Inactive serine protease 35 (Prss35) in Mus musculus [Q8C0F9]

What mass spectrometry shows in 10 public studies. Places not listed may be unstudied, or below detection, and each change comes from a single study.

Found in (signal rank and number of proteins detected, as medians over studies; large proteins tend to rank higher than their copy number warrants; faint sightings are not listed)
amniotic fluid	#240 of 530 (1 study)
ascites	#510 of 1500 (2 studies, 340 to 680)
cerebrospinal fluid	#1100 of 1900 (1 study)
blood plasma	#1300 of 2400 (1 study)
kidney	#3900 of 6800 (1 study)
testis	#5400 of 8600 (1 study)

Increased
mouse embryonic fibroblasts and early iPSC colonies during reprogramming with Yamanaka factors; CYLD-deficient vs wild-type, day 3 of reprogramming: 2.5-fold (n=3)
mouse embryonic fibroblasts and early iPSC colonies during reprogramming with Yamanaka factors; day 3 vs day 0 of reprogramming, CYLD-deficient: quantified only in KO day 3 (n=3)
mouse embryonic fibroblast (MEF) cells; osmotic stress (sucrose 450 mosm/L, 24 h) vs control medium, both mock transfected: quantified only in mock osmotic (n=5)
mouse embryonic fibroblast (MEF) cells; osmotic stress (sucrose 450 mosm/L, 24 h) vs control medium, both Bpgm knockdown: quantified only in siBPGM osmotic (n=5)

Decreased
tibial cortical bone of adult male C57BL/6JCrl mice with bone marrow removed; adenine-induced chronic kidney disease vs control diet, both vehicle-treated: 2-fold (n=5)